GTP-binding protein Di-Ras1 (DIRAS1) in Homo sapiens

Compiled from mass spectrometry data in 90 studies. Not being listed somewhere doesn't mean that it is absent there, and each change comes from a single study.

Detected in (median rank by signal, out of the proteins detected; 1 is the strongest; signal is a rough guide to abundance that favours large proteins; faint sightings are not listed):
temporal cortex | no. 820 of 4800 (2 studies, 600 to 1000)
sensorimotor cortex | no. 790 of 3200 (1 study)
middle temporal gyrus | no. 860 of 3200 (1 study)
iPSC-derived dopaminergic neurons | no. 1400 of 8800 (1 study)
brainstem | no. 990 of 4000 (1 study)
prefrontal cortex | no. 1600 of 8500 (1 study)
substantia nigra | no. 1600 of 5000 (2 studies, 900 to 2200)
cerebral cortex | no. 1600 of 5500 (5 studies, 1100 to 2300)
olfactory bulb | no. 1400 of 3300 (1 study)
dentate gyrus | no. 1700 of 4900 (1 study)
premotor cortex | no. 1500 of 3700 (1 study)
iPSC-derived cortical neurons | no. 1800 of 5500 (2 studies, 1700 to 1900)
hippocampal graft (Homo sapiens with Mus musculus) | no. 2300 of 7600 (1 study)
frontal cortex | no. 1900 of 5300 (2 studies)
entorhinal cortex | no. 1800 of 4800 (1 study)
white matter | no. 1600 of 3600 (3 studies, 1100 to 2300)
iPSC-derived neurons | no. 2400 of 7500 (4 studies, 1000 to 3300)
occipital cortex | no. 1800 of 3800 (1 study)
iPSC-derived midbrain dopaminergic neurons | no. 2400 of 6800 (2 studies, 2100 to 2600)
Merkel cell carcinoma xenograft tumor (Homo sapiens with Mus musculus) | no. 3000 of 11000 (1 study)
hippocampus | no. 2200 of 5000 (2 studies, 2000 to 2300)
cortical organoids | no. 2400 of 6100 (1 study)
CA1 region of hippocampus | no. 2400 of 5300 (1 study)
induced pluripotent stem cells | no. 2900 of 8000 (4 studies, 2300 to 5400)
cerebellum | no. 2100 of 3800 (3 studies, 1100 to 2400)
parietal cortex | no. 2100 of 3700 (1 study)
brain | no. 2400 of 4700 (5 studies, 1400 to 3100)
telencephalic organoids | no. 2700 of 5900 (1 study)
induced neurons | no. 3600 of 8700 (2 studies, 3100 to 4100)
temporal lobe | no. 2400 of 3800 (1 study)
medulloblastoma | no. 3600 of 8200 (1 study)
medulloblastoma tumor | no. 3600 of 8300 (1 study)
heart | no. 2600 of 4200 (1 study)
cerebral organoids | no. 3500 of 7500 (3 studies, 1600 to 4200)
neurons | no. 3200 of 5800 (1 study)
brain organoids (Homo sapiens with Oropouche virus) | no. 3100 of 5200 (1 study)
double-positive cells | no. 3300 of 5800 (1 study)
HT-29 cells | no. 3800 of 7500 (1 study)
T-REx-293 cells | no. 4200 of 8900 (1 study)
perirhinal cortex | no. 3100 of 4900 (1 study)
QBI-293 cells | no. 3800 of 7000 (1 study)
skin fibroblasts | no. 4000 of 7300 (2 studies, 3400 to 4500)
HEK293 cells | no. 4200 of 8200 (4 studies, 340 to 5800)
NB1 cells | no. 4300 of 8300 (2 studies, 3100 to 5600)
iPSC-derived neuronal cells | no. 4300 of 7600 (1 study)
THP-1 macrophages | no. 3700 of 5600 (1 study)
HAP1 cells | no. 4800 of 9000 (2 studies, 4400 to 5200)
SK-N-BE(2) cells | no. 4500 of 7600 (1 study)
myocardium | no. 4000 of 6000 (1 study)
Flp-In T-REx 293 cells | no. 4800 of 8300 (1 study)
BE(2)-C cells | no. 4600 of 7400 (1 study)
HCT116 cells | no. 4800 of 7200 (3 studies, 3400 to 5000)
foreskin fibroblasts | no. 4900 of 7200 (1 study)
SH-SY5Y cells | no. 5100 of 7500 (3 studies, 4300 to 6100)
iPSC-derived neural cells | no. 5300 of 8300 (1 study)
KCNR cells | no. 6000 of 8700 (1 study)

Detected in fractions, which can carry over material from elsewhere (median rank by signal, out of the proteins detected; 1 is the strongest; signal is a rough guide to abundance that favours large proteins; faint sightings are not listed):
frontal cortex, sarkosyl-insoluble fraction | no. 340 of 2100 (1 study)
angular gyrus, sarkosyl-insoluble fraction | no. 800 of 7500 (1 study)
cerebral cortex, synaptoneurosomes | no. 1300 of 5400 (1 study)
HEK293T cells, extracellular vesicles | no. 1200 of 4200 (1 study)

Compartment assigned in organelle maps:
plasma membrane | HEK293 cells

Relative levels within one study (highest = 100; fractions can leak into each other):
380 cells 100, HAL-01 cells 97, MHH-CALL-4 cells 84, P30-OHKUBO cells 82, down to HPB-ALL cells 10
fractions of neural stem cells: cytosol 100, whole 76, nucleus 45

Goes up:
22Rv1 prostate cancer cells vs benign RWPE-1 cells, both in MEM [human 22Rv1 prostate cancer cells vs human RWPE-1 benign prostate epithelial cells]: quantified only in 22Rv1 (n=3)
cortical organoids (IDMA medium) vs undifferentiated iPSCs [10-week cortical organoids differentiated from human induced pluripotent stem cells vs human induced pluripotent stem cells (UCLiOO017-A-1 line)]: quantified only in IDMA organoid (n=3)
cortical organoids (BrainPhys medium) vs undifferentiated iPSCs [10-week cortical organoids differentiated from human induced pluripotent stem cells vs human induced pluripotent stem cells (UCLiOO017-A-1 line)]: quantified only in BrainPhys organoid (n=3)
14 days of differentiation (PBS) vs undifferentiated [human neural stem cells differentiated in culture for 14 days vs human neural stem cells in culture]: quantified only in PBS (n=3)
TSPAN2 overexpression vs CD63 overexpression [extracellular vesicles from human HEK-293T cells]: 1.7-fold (n=3)
Ngn2-induced neurons (18 days) vs hiPSCs [human hiPSC-derived Ngn2-induced neurons vs human hiPSCs]: 6.6-fold (n=2)
day 12 vs day 0 of neuronal differentiation [H9 human embryonic stem cells differentiating into induced neurons by NGN2 induction]: 1.6-fold (n=2)
9 days of differentiation vs undifferentiated iPSCs [human iPSC-derived NGN2-induced glial-free excitatory neurons (igNeurons) differentiated from iPSCs]: quantified only in Day 9 (n=3)
day 40 neurons vs undifferentiated iPSCs [human iPSC-derived NGN2-induced glial-free excitatory neurons (igNeurons) differentiated from iPSCs]: quantified only in Day 40 (n=3)
day 7 of neuronal induction vs undifferentiated iPSCs [human iPSC-derived cells carrying doxycycline-inducible NGN2, cultured feeder-free]: 6.2-fold (n=3)
day 14 of neuronal induction vs undifferentiated iPSCs [human iPSC-derived cells carrying doxycycline-inducible NGN2, cultured feeder-free]: 10-fold (n=3)
day 15 of differentiation vs day 0, wild type [human LUHMES cells differentiated towards neurons in culture]: quantified only in WT day 15 (n=3)
ALKAL2 with lorlatinib vs ALKAL2 alone, 24 h [human NB1 neuroblastoma cells]: 1.4-fold (n=2)
differentiated vs undifferentiated, wild type [human SH-SY5Y neuroblastoma cells]: quantified only in Diff WT (n=3)
day 60 vs day 40 [intact dorsal forebrain-enriched telencephalic organoids grown from human H9 embryonic stem cells]: 1.3-fold (n=3)
day 90 vs day 60 [intact dorsal forebrain-enriched telencephalic organoids grown from human H9 embryonic stem cells]: 1.4-fold (n=3)
PMA-differentiated M0 macrophages vs undifferentiated THP-1 monocytes [PMA-differentiated human THP-1 macrophages vs human THP-1 cells]: 1.9-fold (n=3)
TBXT-inhibiting DARPin D4 vs control DARPin E3_5, both with IGFBP3 knockout [human UM-Chor1 chordoma cells expressing Cas9]: 1.6-fold (n=3)

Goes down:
embryoid body differentiation vs undifferentiated stem cells [embryoid bodies differentiated from human H9 embryonic stem cells vs human H9 embryonic stem cells]: 1.3-fold (n=3)
embryoid body differentiation vs undifferentiated stem cells [embryoid bodies differentiated from human HS980 embryonic stem cells vs human HS980 embryonic stem cells]: 1.4-fold (n=3)
NUP58 hypomorphic mutant clones vs empty vector control, both early passage [human HAP1 cells]: 1.4-fold (n=3)
auxin-induced UPF1 depletion (12 h) vs DMSO [human HCT116 cells with auxin-inducible degron-tagged UPF1]: 1.7-fold (n=3)
day 1 vs day 0 of neuronal differentiation [H9 human embryonic stem cells differentiating into induced neurons by NGN2 induction]: 1.9-fold (n=2)
day 2 vs day 0 of neuronal differentiation [H9 human embryonic stem cells differentiating into induced neurons by NGN2 induction]: 1.5-fold (n=2)
day 4 vs day 0 of neuronal differentiation [H9 human embryonic stem cells differentiating into induced neurons by NGN2 induction]: 2.3-fold (n=2)
day 6 vs day 0 of neuronal differentiation [H9 human embryonic stem cells differentiating into induced neurons by NGN2 induction]: 1.5-fold (n=2)
day 8 vs day 0 of neuronal differentiation [H9 human embryonic stem cells differentiating into induced neurons by NGN2 induction]: 1.3-fold (n=2)
ALKAL2 (24 h) vs untreated [human NB1 neuroblastoma cells]: 1.3-fold (n=2)
differentiation for 10 days vs undifferentiated, wild type [human SH-SY5Y neuroblastoma cells]: 1.6-fold (n=3)

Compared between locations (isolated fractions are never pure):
nucleus vs cytosol [human neural stem cells]: 2-fold lower (n=4)
hSYN1::dTomato+ neurons vs SOX2::EGFP+ progenitors at day 60 [Homo sapiens]: 1.8-fold higher (n=3)
hSYN1::dTomato+ neurons vs SOX2::EGFP+ progenitors at day 90 [Homo sapiens]: 1.7-fold higher (n=3)
hSYN1::dTomato+ neurons vs SOX2::EGFP+ progenitors at day 120 [Homo sapiens]: 1.5-fold higher (n=3)

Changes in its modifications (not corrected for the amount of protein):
K180 ubiquitylation (GlyGly on lysine) (O95057): atrial fibrillation vs sinus rhythm [left atrial appendage tissue of patients undergoing cardiac valve surgery]: 1.9-fold higher (n=3)